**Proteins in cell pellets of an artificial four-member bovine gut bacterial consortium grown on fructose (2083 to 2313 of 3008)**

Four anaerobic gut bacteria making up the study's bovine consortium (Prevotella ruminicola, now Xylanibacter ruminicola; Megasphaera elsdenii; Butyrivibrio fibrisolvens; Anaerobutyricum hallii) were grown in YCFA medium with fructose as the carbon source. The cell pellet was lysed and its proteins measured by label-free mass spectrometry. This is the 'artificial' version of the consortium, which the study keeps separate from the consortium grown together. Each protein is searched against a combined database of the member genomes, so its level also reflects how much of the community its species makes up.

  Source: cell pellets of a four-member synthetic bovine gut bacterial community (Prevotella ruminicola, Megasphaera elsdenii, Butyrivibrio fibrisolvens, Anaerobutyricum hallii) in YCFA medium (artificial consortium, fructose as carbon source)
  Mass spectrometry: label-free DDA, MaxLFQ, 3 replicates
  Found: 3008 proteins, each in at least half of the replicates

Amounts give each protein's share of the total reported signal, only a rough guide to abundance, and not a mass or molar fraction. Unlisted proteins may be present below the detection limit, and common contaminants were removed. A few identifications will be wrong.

id	description	organism	amount (ppm)	found_in
WP_013064604.1	nucleotidyltransferase	Prevotella ruminicola	37	3/3
AVO74429.1	50S ribosomal protein L16	Megasphaera elsdenii	37	3/3
WP_013063208.1	50S ribosomal protein L30		37	3/3
SHH13006.1	TPR repeat	Butyrivibrio fibrisolvens	37	3/3
SHI43537.1	starch phosphorylase	Butyrivibrio fibrisolvens	37	3/3
WP_013063234.1	F0F1 ATP synthase subunit gamma		37	3/3
AVO75268.1	N-acetylmuramoyl-L-alanine amidase	Megasphaera elsdenii	37	2/3
SHI52809.1	ADP-ribose pyrophosphatase	Butyrivibrio fibrisolvens	37	2/3
AVO75345.1	Hsp33 family molecular chaperone HslO	Megasphaera elsdenii	37	3/3
SHI26015.1	cobalt/nickel transport system ATP-binding protein	Butyrivibrio fibrisolvens	37	3/3
SHI52092.1	UPF0042 nucleotide-binding protein	Butyrivibrio fibrisolvens	37	3/3
WP_143010881.1	hypothetical protein		36	2/3
WP_013064086.1	pseudouridine synthase		36	3/3
SHH93109.1	hypothetical protein SAMN02745229_01207	Butyrivibrio fibrisolvens	36	3/3
SHI34729.1	Cell fate regulator YaaT, PSP1 superfamily (controls sporulation, competence, biofilm development)	Butyrivibrio fibrisolvens	36	3/3
SHJ07803.1	Acetyltransferase (GNAT) family protein	Butyrivibrio fibrisolvens	36	3/3
SHH82864.1	DNA-directed RNA polymerase, subunit RPC12/RpoP, contains C4-type Zn-finger	Butyrivibrio fibrisolvens	36	3/3
WP_013063493.1	4-hydroxy-3-methylbut-2-enyl diphosphate reductase		36	3/3
SHH02165.1	DNA topoisomerase-3	Butyrivibrio fibrisolvens	36	3/3
SHI75023.1	DNA-binding transcriptional regulator, GntR family	Butyrivibrio fibrisolvens	36	3/3
SHI28415.1	acetolactate synthase-1/2/3 large subunit	Butyrivibrio fibrisolvens	36	3/3
SHI73367.1	formate/nitrite transporter	Butyrivibrio fibrisolvens	36	3/3
WP_041386261.1	quinolinate synthase NadA		35	3/3
AVO74894.1	transcriptional repressor	Megasphaera elsdenii	35	3/3
SHI96615.1	N-6 DNA Methylase	Butyrivibrio fibrisolvens	35	3/3
AVO75539.1	16S rRNA (adenine(1518)-N(6)/adenine(1519)-N(6))-dimethyltransferase RsmA	Megasphaera elsdenii	35	3/3
AVO74789.1	UDP-N-acetylmuramate--L-alanine ligase	Megasphaera elsdenii	35	3/3
SHI77702.1	zinc-ribbon domain-containing protein	Butyrivibrio fibrisolvens	35	3/3
SHI56425.1	YidC/Oxa1 family membrane protein insertase	Butyrivibrio fibrisolvens	35	3/3
WP_143040081.1	TolC family protein	Prevotella ruminicola	35	2/3
SHI25352.1	ribonuclease-3 family protein	Butyrivibrio fibrisolvens	35	3/3
WP_096241301.1	diol dehydratase small subunit	Anaerobutyricum hallii	35	3/3
SHI25418.1	two component transcriptional regulator, LytTR family	Butyrivibrio fibrisolvens	35	2/3
SHI20865.1	DNA polymerase-3 subunit gamma/tau	Butyrivibrio fibrisolvens	35	3/3
WP_013063202.1	imidazole glycerol phosphate synthase subunit HisF	Prevotella ruminicola	35	3/3
WP_049769224.1	S41 family peptidase	Prevotella ruminicola	35	3/3
SHI16710.1	beta-galactosidase	Butyrivibrio fibrisolvens	35	3/3
SHH83542.1	chorismate mutase	Butyrivibrio fibrisolvens	35	2/3
WP_013064234.1	signal recognition particle-docking protein FtsY	Prevotella ruminicola	35	3/3
WP_005344638.1	50S ribosomal protein L13		35	3/3
AVO74651.1	hypothetical protein C6362_06760	Megasphaera elsdenii	35	3/3
AVO75487.1	Asp-tRNA(Asn)/Glu-tRNA(Gln) amidotransferase subunit GatB	Megasphaera elsdenii	35	3/3
WP_013063858.1	N-acetyl-gamma-glutamyl-phosphate reductase		35	3/3
WP_013064057.1	4Fe-4S binding protein	Prevotella ruminicola	35	3/3
WP_013064486.1	mannitol dehydrogenase family protein	Prevotella ruminicola	35	3/3
WP_013064206.1	hypothetical protein		35	2/3
SHI18800.1	fibro-slime domain-containing protein/pilin isopeptide linkage domain-containing protein	Butyrivibrio fibrisolvens	34	3/3
SHI21902.1	alpha-glucosidase	Butyrivibrio fibrisolvens	34	3/3
SHH94460.1	pyridoxine kinase	Butyrivibrio fibrisolvens	34	2/3
SHI98181.1	ATP-dependent Clp protease ATP-binding subunit ClpB	Butyrivibrio fibrisolvens	34	3/3
SHI59941.1	DNA repair protein RecN (Recombination protein N)	Butyrivibrio fibrisolvens	34	3/3
AVO74041.1	hypothetical protein C6362_03250	Megasphaera elsdenii	34	3/3
WP_013064746.1	23S rRNA (uracil(1939)-C(5))-methyltransferase RlmD	Prevotella ruminicola	34	3/3
SHI20600.1	Predicted O-methyltransferase YrrM	Butyrivibrio fibrisolvens	34	3/3
SHI72926.1	hypothetical protein SAMN02745229_03534	Butyrivibrio fibrisolvens	34	3/3
WP_013065696.1	methylmalonyl Co-A mutase-associated GTPase MeaB	Prevotella ruminicola	34	2/3
SHH66976.1	phosphinothricin acetyltransferase	Butyrivibrio fibrisolvens	34	3/3
WP_013064623.1	(E)-4-hydroxy-3-methylbut-2-enyl-diphosphate synthase	Prevotella ruminicola	34	3/3
SHI70698.1	LacI family transcriptional regulator	Butyrivibrio fibrisolvens	34	3/3
SHI11162.1	protein-tyrosine phosphatase	Butyrivibrio fibrisolvens	34	3/3
WP_013065474.1	peptidylprolyl isomerase		34	3/3
WP_041385524.1	hypothetical protein	Prevotella ruminicola	34	2/3
SHI94580.1	diaminopimelate decarboxylase	Butyrivibrio fibrisolvens	34	3/3
SHH84405.1	lactoylglutathione lyase	Butyrivibrio fibrisolvens	34	3/3
SHH48978.1	Tocopherol cyclase	Butyrivibrio fibrisolvens	34	3/3
AVO74367.1	FAD-binding oxidoreductase	Megasphaera elsdenii	34	3/3
WP_013065403.1	uroporphyrinogen decarboxylase	Prevotella ruminicola	34	2/3
AVO74578.1	rRNA pseudouridine synthase	Megasphaera elsdenii	34	3/3
SHI21850.1	Endo-1,4-beta-xylanase, GH35 family	Butyrivibrio fibrisolvens	34	3/3
WP_143040156.1	FGGY-family carbohydrate kinase	Prevotella ruminicola	34	2/3
WP_013064606.1	Mrp/NBP35 family ATP-binding protein	Prevotella ruminicola	34	3/3
WP_013063018.1	NAD(P)H-dependent oxidoreductase	Prevotella ruminicola	33	3/3
WP_014015279.1	uracil-DNA glycosylase family protein	Megasphaera elsdenii	33	3/3
SHI66830.1	FMN-dependent NADH-azoreductase	Butyrivibrio fibrisolvens	33	2/3
WP_013063551.1	9-O-acetylesterase		33	3/3
WP_013064666.1	NAD-dependent DNA ligase LigA	Prevotella ruminicola	33	2/3
WP_013065557.1	AMP-binding protein	Prevotella ruminicola	33	3/3
SHH88728.1	tRNA dimethylallyltransferase	Butyrivibrio fibrisolvens	33	3/3
WP_143040044.1	phage regulatory protein/antirepressor Ant	Prevotella ruminicola	33	3/3
WP_148214897.1	peptidase S41	Prevotella ruminicola	33	3/3
SHH02806.1	1,4-alpha-glucan branching enzyme	Butyrivibrio fibrisolvens	33	3/3
WP_013063674.1	DUF5110 domain-containing protein	Prevotella ruminicola	33	3/3
AVO73863.1	thiamine-binding protein	Megasphaera elsdenii	33	3/3
SHI88303.1	WxcM-like, C-terminal	Butyrivibrio fibrisolvens	33	3/3
WP_013064268.1	DUF1232 domain-containing protein		33	3/3
SHI46116.1	D-methionine transport system ATP-binding protein	Butyrivibrio fibrisolvens	33	3/3
WP_013064249.1	acetylornithine carbamoyltransferase	Prevotella ruminicola	33	2/3
WP_013065688.1	LruC domain-containing protein	Prevotella ruminicola	33	3/3
SHI76424.1	hypothetical protein SAMN02745229_03593	Butyrivibrio fibrisolvens	33	3/3
SHH89690.1	Response regulator receiver domain-containing protein	Butyrivibrio fibrisolvens	33	3/3
SHH68899.1	transcriptional regulator, TetR family	Butyrivibrio fibrisolvens	33	3/3
SHI27933.1	Ribosomal protein S18 acetylase RimI	Butyrivibrio fibrisolvens	33	3/3
WP_013063038.1	O-acetylhomoserine aminocarboxypropyltransferase/cysteine synthase		33	3/3
SHI93735.1	ABC-type sugar transport system, permease component	Butyrivibrio fibrisolvens	33	3/3
AVO74673.1	KH domain-containing protein	Megasphaera elsdenii	33	3/3
WP_013064223.1	TonB-dependent receptor	Prevotella ruminicola	33	3/3
AVO74231.1	phosphoribosylformylglycinamidine synthase	Megasphaera elsdenii	32	3/3
WP_013063840.1	dUTP diphosphatase		32	3/3
AVO74327.1	DNA-binding response regulator	Megasphaera elsdenii	32	2/3
SHJ12158.1	hypothetical protein SAMN02745229_04124, partial	Butyrivibrio fibrisolvens	32	3/3
WP_013064520.1	esterase	Prevotella ruminicola	32	3/3
SHI23265.1	radical SAM-linked protein	Butyrivibrio fibrisolvens	32	2/3
WP_041386701.1	NUDIX domain-containing protein	Prevotella ruminicola	32	3/3
SHI51560.1	unsaturated rhamnogalacturonyl hydrolase	Butyrivibrio fibrisolvens	32	2/3
SHI70251.1	two-component system, response regulator YesN	Butyrivibrio fibrisolvens	32	3/3
WP_013064951.1	UDP-N-acetylglucosamine 1-carboxyvinyltransferase	Prevotella ruminicola	32	3/3
SHI89870.1	uncharacterized protein SAMN02745229_03801	Butyrivibrio fibrisolvens	32	3/3
SHH47725.1	condensin subunit Smc	Butyrivibrio fibrisolvens	32	3/3
SHI70567.1	putative N6-adenine-specific DNA methylase	Butyrivibrio fibrisolvens	32	3/3
WP_096240831.1	glycyl radical protein		32	3/3
AVO73549.1	hypothetical protein C6362_00480	Megasphaera elsdenii	32	2/3
SHI50256.1	glutamate racemase	Butyrivibrio fibrisolvens	32	2/3
WP_041386329.1	RagB/SusD family nutrient uptake outer membrane protein	Prevotella ruminicola	32	3/3
SHI97089.1	hypothetical protein SAMN02745229_03914	Butyrivibrio fibrisolvens	32	3/3
SHI73051.1	ABC-2 type transport system ATP-binding protein	Butyrivibrio fibrisolvens	32	3/3
AVO73595.1	(deoxy)nucleoside triphosphate pyrophosphohydrolase	Megasphaera elsdenii	32	3/3
WP_014015667.1	NAD(P)-dependent oxidoreductase	Megasphaera elsdenii	32	2/3
WP_041386238.1	TonB-dependent receptor	Prevotella ruminicola	32	3/3
WP_013064992.1	hypothetical protein		32	3/3
WP_096241127.1	50S ribosomal protein L23		32	3/3
SHI77806.1	5-methyltetrahydrofolate--homocysteine methyltransferase	Butyrivibrio fibrisolvens	32	3/3
SHI70834.1	multiple sugar transport system permease protein	Butyrivibrio fibrisolvens	32	3/3
SHI28919.1	putative TIM-barrel protein, nifR3 family	Butyrivibrio fibrisolvens	32	3/3
AVO74629.1	MogA/MoaB family molybdenum cofactor biosynthesis protein	Megasphaera elsdenii	32	3/3
WP_041386216.1	DUF3237 domain-containing protein		32	3/3
AVO73614.1	ATP-dependent Clp protease ATP-binding subunit	Megasphaera elsdenii	32	3/3
SHI28042.1	NUDIX domain-containing protein	Butyrivibrio fibrisolvens	31	3/3
WP_049769049.1	transcription antitermination factor NusB	Prevotella ruminicola	31	3/3
SHI25959.1	1,4-alpha-glucan branching enzyme	Butyrivibrio fibrisolvens	31	3/3
AVO75422.1	NAD(P)H-dependent oxidoreductase	Megasphaera elsdenii	31	2/3
AVO73622.1	ferredoxin	Megasphaera elsdenii	31	2/3
AVO75591.1	molybdate ABC transporter substrate-binding protein	Megasphaera elsdenii	31	2/3
WP_013065617.1	peptidase T	Prevotella ruminicola	31	3/3
SHH03328.1	hypothetical protein SAMN02745229_00046	Butyrivibrio fibrisolvens	31	3/3
AVO73873.1	hypothetical protein C6362_02310	Megasphaera elsdenii	31	3/3
WP_005344623.1	30S ribosomal protein S11		31	3/3
AVO74796.1	HAD family hydrolase	Megasphaera elsdenii	31	3/3
AVO74966.1	leucine--tRNA ligase	Megasphaera elsdenii	31	3/3
SHI42067.1	23S rRNA (cytosine1962-C5)-methyltransferase	Butyrivibrio fibrisolvens	31	3/3
SHH06540.1	anti-sigma B factor antagonist	Butyrivibrio fibrisolvens	31	3/3
WP_013065193.1	DNA-directed RNA polymerase subunit beta		31	3/3
SHI52949.1	HDIG domain-containing protein/prepilin-type processing-associated H-X9-DG domain-containing protein	Butyrivibrio fibrisolvens	31	3/3
WP_013065401.1	glycoside hydrolase family 5 protein	Prevotella ruminicola	31	3/3
WP_074684058.1	FHA domain-containing protein		31	3/3
SHI62938.1	hypothetical protein SAMN02745229_03377	Butyrivibrio fibrisolvens	31	3/3
SHI38707.1	maltose alpha-D-glucosyltransferase/ alpha-amylase	Butyrivibrio fibrisolvens	31	3/3
WP_005350607.1	phosphoglycerate kinase		31	2/3
SHI31138.1	dTDP-4-dehydrorhamnose 3,5-epimerase	Butyrivibrio fibrisolvens	31	3/3
SHI94539.1	amino acid adenylation domain-containing protein	Butyrivibrio fibrisolvens	31	3/3
SHI11610.1	hybrid cluster protein-associated redox disulfide domain-containing protein	Butyrivibrio fibrisolvens	31	3/3
AVO73844.1	CTP synthase	Megasphaera elsdenii	31	2/3
SHI20717.1	16S rRNA (uracil1498-N3)-methyltransferase	Butyrivibrio fibrisolvens	31	2/3
WP_005344954.1	30S ribosomal protein S7	Anaerobutyricum hallii	30	3/3
SHH69940.1	carboxynorspermidine decarboxylase	Butyrivibrio fibrisolvens	30	2/3
WP_143040089.1	transglutaminase domain-containing protein	Prevotella ruminicola	30	3/3
WP_014015669.1	D-sedoheptulose 7-phosphate isomerase	Megasphaera elsdenii	30	3/3
AVO74831.1	UPF0365 family protein	Megasphaera elsdenii	30	3/3
SHI43040.1	putative aldouronate transport system substrate-binding protein	Butyrivibrio fibrisolvens	30	3/3
WP_041385626.1	D-2-hydroxyacid dehydrogenase		30	3/3
SHI26106.1	hypothetical protein SAMN02745229_02526	Butyrivibrio fibrisolvens	30	3/3
SHI25025.1	Transcriptional regulator, contains XRE-family HTH domain	Butyrivibrio fibrisolvens	30	2/3
SHI66048.1	hypothetical protein SAMN02745229_03418	Butyrivibrio fibrisolvens	30	2/3
AVO75523.1	rod shape-determining protein	Megasphaera elsdenii	30	3/3
SHH45362.1	twitching motility protein PilT	Butyrivibrio fibrisolvens	30	2/3
SHH13951.1	hypothetical protein SAMN02745229_00333	Butyrivibrio fibrisolvens	30	3/3
WP_013063995.1	alpha-amylase	Prevotella ruminicola	30	3/3
SHI94798.1	UTP-glucose-1-phosphate uridylyltransferase	Butyrivibrio fibrisolvens	30	3/3
AVO75303.1	hypothetical protein C6362_10305	Megasphaera elsdenii	30	3/3
SHI20620.1	ribonuclease J	Butyrivibrio fibrisolvens	30	3/3
AVO73729.1	enoyl-CoA hydratase/isomerase family protein	Megasphaera elsdenii	30	2/3
SHI16724.1	hypothetical protein SAMN02745229_01781	Butyrivibrio fibrisolvens	30	2/3
SHH13240.1	hypothetical protein SAMN02745229_00315	Butyrivibrio fibrisolvens	30	2/3
WP_013064877.1	50S ribosomal protein L22		30	3/3
WP_013064565.1	arginine repressor		30	3/3
SHI10603.1	transcriptional regulator, TetR family	Butyrivibrio fibrisolvens	30	3/3
AVO74352.1	NYN domain-containing protein	Megasphaera elsdenii	30	3/3
SHI03462.1	methylmalonyl-CoA epimerase	Butyrivibrio fibrisolvens	30	3/3
WP_013064111.1	fused gamma-glutamyl-gamma-aminobutyrate hydrolase/peptidase		30	3/3
WP_013065480.1	phosphatidylinositol-4-phosphate 5-kinase		29	3/3
SHH70028.1	RNA polymerase sigma-70 factor, ECF subfamily	Butyrivibrio fibrisolvens	29	3/3
WP_143040159.1	hypothetical protein	Prevotella ruminicola	29	3/3
SHH12792.1	oligopeptide transport system permease protein	Butyrivibrio fibrisolvens	29	3/3
SHI27317.1	hypothetical protein SAMN02745229_02634	Butyrivibrio fibrisolvens	29	3/3
SHI31434.1	glucose-1-phosphate cytidylyltransferase	Butyrivibrio fibrisolvens	29	3/3
WP_014016100.1	2-amino-4-hydroxy-6-hydroxymethyldihydropteridine diphosphokinase	Megasphaera elsdenii	29	2/3
SHH88580.1	glycogen operon protein	Butyrivibrio fibrisolvens	29	3/3
SHI03760.1	putative hydrolase of the HAD superfamily	Butyrivibrio fibrisolvens	29	2/3
SHH84648.1	Transglutaminase-like superfamily protein	Butyrivibrio fibrisolvens	29	3/3
WP_041386736.1	4-hydroxythreonine-4-phosphate dehydrogenase PdxA		29	2/3
AVO74080.1	50S ribosomal protein L33	Megasphaera elsdenii	29	3/3
SHH03082.1	queuine tRNA-ribosyltransferase	Butyrivibrio fibrisolvens	29	3/3
AVO74937.1	endonuclease III	Megasphaera elsdenii	29	3/3
SHH02883.1	acetolactate synthase, large subunit	Butyrivibrio fibrisolvens	29	3/3
AVO73908.1	tRNA (guanosine(46)-N7)-methyltransferase TrmB	Megasphaera elsdenii	29	2/3
SHI25099.1	Diadenosine tetraphosphate (Ap4A) hydrolase	Butyrivibrio fibrisolvens	29	3/3
AVO74025.1	AMP-binding protein	Megasphaera elsdenii	29	2/3
SHI18848.1	nicotinate-nucleotide--dimethylbenzimidazole phosphoribosyltransferase	Butyrivibrio fibrisolvens	29	3/3
AVO74363.1	hypothetical protein C6362_05105	Megasphaera elsdenii	29	3/3
SHI18719.1	Endo-1,4-beta-xylanase, GH35 family	Butyrivibrio fibrisolvens	29	2/3
SHI25104.1	ribosomal-protein-alanine N-acetyltransferase	Butyrivibrio fibrisolvens	29	3/3
SHI27727.1	diguanylate cyclase (GGDEF) domain-containing protein	Butyrivibrio fibrisolvens	29	3/3
AVO73893.1	polysaccharide deacetylase family protein	Megasphaera elsdenii	29	2/3
WP_013064578.1	cytidylate kinase-like family protein		29	3/3
AVO75116.1	glucose-1-phosphate adenylyltransferase	Megasphaera elsdenii	29	2/3
AVO74115.1	hydrogenase formation protein HypD	Megasphaera elsdenii	29	2/3
SHH02200.1	hypothetical protein SAMN02745229_00017	Butyrivibrio fibrisolvens	29	3/3
AVO75592.1	peptidase M48 Ste24p	Megasphaera elsdenii	29	2/3
AVO74021.1	acyl carrier protein	Megasphaera elsdenii	28	3/3
WP_021907830.1	50S ribosomal protein L22		28	2/3
SHI15921.1	GTP pyrophosphokinase	Butyrivibrio fibrisolvens	28	3/3
WP_013065638.1	ribonuclease Z	Prevotella ruminicola	28	3/3
SHI20131.1	2-C-methyl-D-erythritol 4-phosphate cytidylyltransferase	Butyrivibrio fibrisolvens	28	2/3
WP_041386154.1	DUF5110 domain-containing protein	Prevotella ruminicola	28	3/3
SHI03398.1	asparagine synthase (glutamine-hydrolysing)	Butyrivibrio fibrisolvens	28	3/3
SHH69474.1	Pyridoxamine 5'-phosphate oxidase	Butyrivibrio fibrisolvens	28	3/3
AVO74261.1	YgeY family selenium metabolism-linked hydrolase	Megasphaera elsdenii	28	2/3
WP_013063675.1	DUF1599 domain-containing protein		28	3/3
AVO74129.1	3-oxoacid CoA-transferase	Megasphaera elsdenii	28	3/3
SHI25033.1	Acetyltransferase (GNAT) family protein	Butyrivibrio fibrisolvens	28	3/3
SHI20843.1	DNA replication and repair protein RecR	Butyrivibrio fibrisolvens	28	3/3
SHI18734.1	ribose-phosphate pyrophosphokinase	Butyrivibrio fibrisolvens	28	2/3
SHI15216.1	cell division topological specificity factor	Butyrivibrio fibrisolvens	28	3/3
WP_013063649.1	hypothetical protein	Prevotella ruminicola	28	3/3
SHI79021.1	Protein N-acetyltransferase, RimJ/RimL family	Butyrivibrio fibrisolvens	28	2/3
AVO74613.1	HAD family phosphatase	Megasphaera elsdenii	28	3/3
WP_013063260.1	biotin/lipoyl-binding protein		28	3/3
CS3B02G186000.1.cds1			28	2/3
SHI15286.1	hypothetical protein SAMN02745229_01690	Butyrivibrio fibrisolvens	28	3/3
CS5B02G496000.1			27	3/3
WP_005347555.1	50S ribosomal protein L15		27	3/3
SHI25315.1	alanyl-tRNA synthetase	Butyrivibrio fibrisolvens	27	2/3